# P3H3, Prolyl 3-hydroxylase 3, Bos taurus

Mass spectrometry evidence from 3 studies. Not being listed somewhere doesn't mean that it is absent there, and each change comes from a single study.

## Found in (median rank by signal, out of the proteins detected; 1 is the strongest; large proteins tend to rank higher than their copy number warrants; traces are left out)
- testis [no. 1400 of 4400 (1 study)]
- granulosa cells [no. 1500 of 4100 (1 study)]

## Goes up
- conventional differentiation medium vs undifferentiated myoblasts in myoblast medium, in primary bovine myoblast lines derived from skeletal muscle and expanded in culture: 1.8x (n=2)